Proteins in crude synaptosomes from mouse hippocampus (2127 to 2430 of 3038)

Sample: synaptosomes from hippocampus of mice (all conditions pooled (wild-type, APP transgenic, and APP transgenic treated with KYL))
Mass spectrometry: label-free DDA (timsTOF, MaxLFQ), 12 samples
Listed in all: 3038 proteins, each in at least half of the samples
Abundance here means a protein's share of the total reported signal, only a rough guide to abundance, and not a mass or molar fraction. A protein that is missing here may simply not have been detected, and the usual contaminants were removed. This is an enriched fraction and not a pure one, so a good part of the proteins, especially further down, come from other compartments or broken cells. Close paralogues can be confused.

Gene	Accession	Abundance (ppm)	Annotated in
Wdr13	Q91V09	56	nucleus
Prkaa1	Q5EG47	56	cytoplasm and nucleus
Tanc1	Q0VGY8	55	postsynaptic density
Anxa3	O35639	55	
Bckdhb	Q6P3A8	55	mitochondrion
Tiprl	Q8BH58	55	cytoplasm
Eif4g1	Q6NZJ6	55	cytoplasm and nucleus
Cirbp	P60824	55	nucleus and nucleoplasm
Ssr4	Q62186	55	endoplasmic reticulum
Mrpl58	Q8R035	55	mitochondrion
Prrc2a	Q7TSC1	55	cytoplasm and nucleus
Alg2	Q9DBE8	55	endoplasmic reticulum
Gde1	Q9JL56	55	cell membrane and cytoplasmic vesicle membrane
Mrpl47	Q8K2Y7	55	mitochondrion
Ndufaf3	Q9JKL4	55	nucleus and mitochondrion
Snn	P61807	55	mitochondrion
Rnh1	Q91VI7	55	cytoplasm and nucleus
Cyp2d22	Q9JKY7	55	
Cpd	O89001	55	cell membrane
Hapln4	Q80WM4	55	secreted and extracellular space
Mrpl13	Q9D1P0	54	mitochondrion
Tnfrsf21	Q9EPU5	54	cell membrane
Hnrnph2	P70333	54	nucleus and nucleoplasm
Cdh9	P70407	54	cell membrane
Adap1	E9PY16	54	
Pdlim5	Q8CI51	54	postsynaptic density and presynapse
Rasgrf2	P70392	54	cytoplasm and cell membrane
Rpl32	P62911	54	cytoplasm
Gmpr	Q9DCZ1	54	
Tpm4	Q6IRU2	54	cytoplasm and cytoskeleton
Lta4h	P24527	54	cytoplasm
Mical3	Q8CJ19	54	cytoplasm and cell cortex
Gramd1b	Q80TI0	54	endoplasmic reticulum and cell membrane
Magi1	Q6RHR9	54	cytoplasm and cell membrane
Ralgapa1	Q6GYP7	54	cytoplasm and nucleus
Rangap1	P46061	54	cytoplasm and nucleus
Carmil2	Q3V3V9	54	cytoplasm and cytoskeleton
Ildr2	B5TVM2	54	endoplasmic reticulum and cell junction
Arhgap26	Q6ZQ82	54	cell junction and focal adhesion
Kpna3	O35344	54	cytoplasm and nucleus
Psmc1	P62192	54	cytoplasm and nucleus
Ppp6r2	Q8R3Q2	54	cytoplasm
Rasal2	D3YUS5	54	
Ccdc85a	Q5SP85	54	cell junction and adherens junction
Atg9a	Q68FE2	54	preautophagosomal structure membrane and cytoplasmic vesicle
Mecp2	Q9Z2D6	54	nucleus
Atic	Q9CWJ9	54	cytoplasm and cytosol
Ggt7	Q99JP7	54	membrane
Eif3c	Q8R1B4	54	cytoplasm
Mrps17	Q9CQE3	53	mitochondrion
Itgam	P05555	53	cell membrane and membrane raft
Dock10	Q8BZN6	53	nucleus and cytoplasm
Borcs7	Q9CRC6	53	lysosome
Prune2	Q52KR3	53	cytoplasm
Ptpre	P49446	53	cell membrane and cytoplasm
Nck2	O55033	53	cytoplasm and endoplasmic reticulum
Mdga1	Q0PMG2	53	cell membrane
Sco2	Q8VCL2	53	mitochondrion
Sarm1	Q6PDS3	53	cytoplasm and cell projection
Hook3	Q8BUK6	53	cytoplasm and cytoskeleton
Inpp5a	Q7TNC9	53	cell membrane and cell projection
Luzp1	Q8R4U7	53	cytoplasm and cytoskeleton
Rab3gap1	Q80UJ7	53	cytoplasm and endoplasmic reticulum
Brsk2	G3UWV4	53	
Fah	P35505	53	
Ehbp1	Q69ZW3	52	cytoplasm and membrane
Stx16	Q8BVI5	52	Golgi
Brox	Q8K2Q7	52	nucleus
Aimp1	P31230	52	nucleus and cytoplasm
Plin4	A0A571BEC9	52	
Atg3	Q9CPX6	52	cytoplasm
Gucy1a2	F8VQK3	52	
Nudt3	Q9JI46	52	cytoplasm and nucleus
Dmac2l	Q9CRA7	52	mitochondrion
Itsn2	Q9Z0R6	52	cytoplasm
Sdf4	Q61112	52	Golgi
Tbc1d10b	Q8BHL3	52	cytoplasm
Dnajb5	O89114	52	
Qrsl1	Q9CZN8	52	mitochondrion
Clmn	Q8C5W0	52	membrane and cytoplasm
Fubp1	Q91WJ8	52	nucleus
Ocrl	Q6NVF0	52	cytoplasmic vesicle and phagosome membrane
Asphd2	Q80VP9	52	membrane
Rnf14	Q9JI90	52	cytoplasm and nucleus
Lamtor5	Q9D1L9	52	lysosome and cytoplasm
Cpox	P36552	52	mitochondrion
Cit	P49025	52	cytoplasm
Ctnnd1	P30999	52	cell junction and adherens junction
Gabra1	P62812	52	postsynaptic cell membrane and cell membrane
Dennd10	Q9D8N2	52	late endosome
Bckdha	Q3U3J1	52	
Brinp1	Q920P3	51	cytoplasm
Emc8	O70378	51	endoplasmic reticulum
Acbd5	Q5XG73	51	peroxisome
Cenpv	Q9CXS4	51	chromosome and centromere
Slc4a8	Q8JZR6	51	cell membrane and apical cell membrane
Hmgcs1	Q8JZK9	51	cytoplasm
Plppr2	Q8VCY8	51	membrane
Ccny	Q8BGU5	51	cell membrane
Crk	Q64010	51	cytoplasm and cell membrane
Alyref	O08583	51	nucleus and cytoplasm
Ccdc92	Q8VDN4	51	cytoplasm and cytoskeleton
Bloc1s1	O55102	51	mitochondrion and cytoplasm
Nit1	Q8VDK1	51	mitochondrion and cytoplasm
Supv3l1	Q80YD1	51	nucleus and mitochondrion
Peak1	Q69Z38	51	cytoplasm and cytoskeleton
Mrpl27	Q99N92	51	mitochondrion
Nenf	Q9CQ45	51	secreted and extracellular space
Lysmd1	Q9D0E3	51	
Srsf3	P84104	51	nucleus and cytoplasm
Tesc	Q9JKL5	51	nucleus and cytoplasm
Nucb2	P81117	51	cytoplasm and perikaryon
Lclat1	Q3UN02	51	endoplasmic reticulum
Prkra	Q9WTX2	51	cytoplasm and perinuclear region
Vwa5a	Q99KC8	51	
Cacna1a	P97445	51	cell membrane
Palm	Q9Z0P4	51	cell membrane and cell projection
Chrm3	Q9ERZ3	51	cell membrane and postsynaptic cell membrane
Crkl	P47941	51	
Zdhhc17	Q80TN5	51	Golgi and cytoplasmic vesicle membrane
Ptbp2	Q91Z31	51	nucleus
Agps	Q8C0I1	51	peroxisome
Eif2s2	Q99L45	51	cytoplasm and cytosol
Tacc1	F8VQ95	51	
Pacsin3	Q99JB8	50	cytoplasm and cell membrane
Dnajc11	Q5U458	50	mitochondrion
Kcnb1	Q03717	50	cell membrane and perikaryon
Thop1	Q8C1A5	50	cytoplasm
Flii	Q9JJ28	50	nucleus and cytoplasm
Kcnd3	Q9Z0V1	50	cell membrane and sarcolemma
C2cd5	Q7TPS5	50	cytoplasmic vesicle membrane and cytoplasm
Eif3e	P60229	50	cytoplasm and nucleus
Mul1	Q8VCM5	50	mitochondrion and peroxisome
Cc2d1a	Q8K1A6	50	cytoplasm and nucleus
Trim28	Q62318	50	nucleus
Map7d2	A2AG50	50	cytoplasm and cytoskeleton
Padi2	Q08642	50	cytoplasm
Me2	Q99KE1	50	mitochondrion
Tnks1bp1	P58871	50	nucleus and cytoplasm
Gfod1	Q3UHD2	50	secreted
Mrps27	Q8BK72	50	cytoplasm and mitochondrion
Erh	P84089	50	nucleus
Eif2s3x	Q9Z0N1	50	cytoplasm and cytosol
Mrpl37	Q921S7	50	mitochondrion
Ddah2	Q99LD8	50	cytoplasm and mitochondrion
Serpinb1a	Q9D154	50	secreted and cytoplasm
Inpp4a	D3YUL8	50	
Vps41	Q5KU39	50	endosome membrane and late endosome membrane
Atp13a1	Q9EPE9	50	endoplasmic reticulum
Nt5c	Q9JM14	50	cytoplasm
Cse1l	Q9ERK4	50	cytoplasm and nucleus
Arc	Q9WV31	49	extracellular vesicle membrane and postsynaptic cell membrane
Spred2	Q924S7	49	cell membrane and cytoplasmic vesicle
Sars2	Q9JJL8	49	mitochondrion
Endog	O08600	49	mitochondrion
Ttc19	Q8CC21	49	mitochondrion
Pitpnm1	O35954	49	cytoplasm and Golgi
Srp54	P14576	49	nucleus and cytoplasm
Stom	P54116	49	cell membrane and cytoplasm
Kcna2	P63141	49	cell membrane and membrane
Clcn4	Q61418	49	early endosome membrane and late endosome membrane
Arfip1	G5E8V9	49	Golgi
Cnot1	Q6ZQ08	49	cytoplasm and p-body
Plch2	A2AP18	49	cytoplasm and cell membrane
Rpl36	P47964	49	cytoplasm and cytosol
Pgp	Q8CHP8	49	
Plxna2	P70207	49	cell membrane
Tex264	E9Q137	49	endoplasmic reticulum and cytoplasmic vesicle
Dnajb2	Q9QYI5	49	cytoplasm and nucleus
Kcnj10	Q9JM63	49	membrane and basolateral cell membrane
Stxbp3	Q60770	49	cytoplasm and cytosol
Pgs1	Q8BHF7	49	mitochondrion
G3bp1	P97855	48	cytoplasm and cytosol
Nt5c3a	Q9D020	48	cytoplasm
Relch	Q148V7	48	recycling endosome and Golgi
Synrg	Q5SV85	48	cytoplasm and cytosol
Pef1	Q8BFY6	48	cytoplasm and endoplasmic reticulum
Psmd5	Q8BJY1	48	
Nono	Q99K48	48	nucleus and nucleolus
Lypla2	Q9WTL7	48	cytoplasm
Cpne3	Q8BT60	48	nucleus and cytoplasm
Ppp1r21	Q3TDD9	48	early endosome
Clstn1	Q9EPL2	48	postsynaptic cell membrane and endoplasmic reticulum
Gapvd1	Q6PAR5	48	membrane and endosome
Pspc1	Q8R326	48	nucleus and nucleolus
Tub	P50586	48	cytoplasm and nucleus
Chmp3	Q9CQ10	48	cytoplasm and cytosol
Gnai3	Q9DC51	48	cytoplasm and cell membrane
Clvs1	Q9D4C9	48	Golgi and early endosome membrane
Gaa	P70699	48	lysosome
Mbnl2	Q8C181	48	nucleus and cytoplasm
Eps8	Q08509	48	cytoplasm and cell cortex
Sec23a	Q01405	47	cytoplasmic vesicle and copii-coated vesicle membrane
Ccdc93	Q7TQK5	47	early endosome
Gcn1	E9PVA8	47	cytoplasm
Adk	P55264	47	nucleus and cytoplasm
Bnip3l	Q9Z2F7	47	nucleus and endoplasmic reticulum
Gpr37	Q9QY42	47	cell projection and dendrite
Xpnpep3	B7ZMP1	47	mitochondrion and cytoplasm
Mrps2	Q924T2	47	mitochondrion
Ubap2	Q91VX2	47	nucleus and chromosome
Sos1	Q62245	47	
Ndufaf5	A2APY7	47	mitochondrion
Adcy5	P84309	47	cell membrane and cell projection
Taok2	Q6ZQ29	47	cytoplasmic vesicle membrane and cytoplasm
Ppp2r5a	Q6PD03	47	cytoplasm and nucleus
Lrrc8c	Q8R502	47	cell membrane and endoplasmic reticulum
Rpl35a	O55142	47	cytoplasm
Rars2	Q3U186	47	mitochondrion
Ccz1	Q8C1Y8	47	lysosome
Trim32	Q8CH72	47	cytoplasm
Lrrc8b	Q5DU41	47	cell membrane and endoplasmic reticulum
Rb1cc1	Q9ESK9	47	nucleus and cytoplasm
Gclc	P97494	47	
Ptgds	O09114	46	rough endoplasmic reticulum and nucleus
Lnpep	Q8C129	46	cell membrane and endomembrane system
Serpinb6	Q60854	46	cytoplasm
Nufip2	Q5F2E7	46	nucleus and cytoplasm
Cxadr	P97792	46	cell membrane and basolateral cell membrane
Cpne5	Q8JZW4	46	perikaryon and cell projection
Abcb7	Q61102	46	mitochondrion
Nckipsd	Q9ESJ4	46	nucleus
Mars1	E9QB02	46	
Syt17	Q920M7	46	membrane
Zwint	Q9CQU5	46	nucleus and chromosome
Tiam2	Q6ZPF3	46	cytoplasm and cell projection
Nisch	Q80TM9	46	cell membrane and cytoplasm
G6pdx	Q00612	46	cytoplasm and cytosol
Nrxn2	E9Q7X7	46	presynaptic cell membrane
Rps13	P62301	46	cytoplasm and nucleus
Kiaa0319l	Q8K135	46	cytoplasmic granule membrane and Golgi
Rtn4ip1	Q924D0	46	mitochondrion
Vipas39	Q8BGQ1	46	cytoplasm and cytoplasmic vesicle
Spock2	Q9ER58	46	secreted and extracellular space
Mydgf	Q9CPT4	46	secreted and endoplasmic reticulum
Hars2	Q99KK9	46	mitochondrion
Sik3	Q6P4S6	46	cytoplasm
Sphkap	Q6NSW3	46	cytoplasm
Ppm1a	P49443	45	nucleus and cytoplasm
Ubqln2	Q9QZM0	45	cytoplasm and nucleus
Rptor	Q8K4Q0	45	cytoplasm and lysosome
Arhgap35	Q91YM2	45	cytoplasm and cytoskeleton
Ccsap	Q8QZT2	45	cytoplasm and cytoskeleton
Aip	O08915	45	cytoplasm
D17h6s53e	Q9Z1R4	45	
Akap10	O88845	45	mitochondrion and membrane
Efnb1	P52795	45	cell membrane and membrane raft
Stx6	Q9JKK1	45	Golgi and recycling endosome membrane
Dmd	P11531	45	cell membrane and sarcolemma
Tmod1	P49813	45	cytoplasm and cytoskeleton
Nhsl2	B1AXH1	45	
B630019K06Rik	Q7TNS5	45	
Zdhhc5	Q8VDZ4	45	cell membrane
Slc39a12	Q5FWH7	45	membrane
Golga3	P55937	45	cytoplasm and Golgi
Dnm2	G3X9G4	45	
Yars2	Q8BYL4	45	mitochondrion
Cpm	Q80V42	45	cell membrane
Slc7a2	P18581	45	cell membrane
Sec11c	Q9D8V7	45	endoplasmic reticulum
Macrod1	Q922B1	45	nucleus
Scyl2	Q8CFE4	45	cytoplasmic vesicle and clathrin-coated vesicle
Usp7	Q6A4J8	45	nucleus and cytoplasm
Aif1	O70200	45	cytoplasm and cytoskeleton
Elp1	Q7TT37	44	cytoplasm and nucleus
Psmd13	Q9WVJ2	44	
Araf	E9Q0P8	44	
Camsap3	Q80VC9	44	cytoplasm and cytoskeleton
Rab30	Q923S9	44	membrane and Golgi
Inpp1	P49442	44	
Rdh14	Q9ERI6	44	
Eif4b	Q8BGD9	44	
Bax	Q07813	44	mitochondrion and cytoplasm
Bet1	O35623	44	endoplasmic reticulum and Golgi
Adcy2	Q80TL1	44	membrane and cell membrane
Thnsl1	Q8BH55	44	
Sema7a	Q9QUR8	44	cell membrane
Capn2	O08529	44	cytoplasm and cell membrane
Coro2a	Q8C0P5	44	
Lars2	Q8VDC0	44	mitochondrion
Aspa	Q8R3P0	44	cytoplasm and nucleus
Anxa4	P97429	44	zymogen granule membrane
Vars2	Q3U2A8	44	mitochondrion
Adss1	P28650	44	cytoplasm and membrane
Ptk2	P34152	43	cell junction and focal adhesion
Pmm2	Q9Z2M7	43	cytoplasm
Naga	Q9QWR8	43	lysosome
Robo2	Q7TPD3	43	membrane
Mrpl49	Q9CQ40	43	mitochondrion
Ptpmt1	Q66GT5	43	mitochondrion
Itgb8	Q0VBD0	43	cell membrane
Wdr44	Q6NVE8	43	cytoplasm and cytosol
Sel1l	Q9Z2G6	43	endoplasmic reticulum
Pag1	Q3U1F9	43	cell membrane
Copg2	Q9QXK3	43	cytoplasm and cytosol
Slc12a6	Q924N4	43	cell membrane and basolateral cell membrane
Osbpl6	Q8BXR9	43	nucleus and cytoplasm
Sqor	Q9R112	43	mitochondrion
Rab27a	Q9ERI2	43	membrane and melanosome
Jph1	Q9ET80	43	cell membrane and endoplasmic reticulum
Ppp1r1a	Q9ERT9	43	
Srpra	Q9DBG7	43	endoplasmic reticulum
Plcb3	P51432	43	cytoplasm and membrane
Srp68	Q8BMA6	43	cytoplasm and nucleus